**Labeo rohita ROHU_005498 (Glutamine gamma-glutamyltransferase)**

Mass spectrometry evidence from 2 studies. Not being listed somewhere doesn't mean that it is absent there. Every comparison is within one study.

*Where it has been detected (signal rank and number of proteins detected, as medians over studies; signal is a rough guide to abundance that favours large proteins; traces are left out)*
  kidney (Labeo rohita with Edwardsiella tarda); no. 100 of 660 (1 study)
  intestine; no. 190 of 2000 (1 study)
  kidney; no. 160 of 820 (1 study)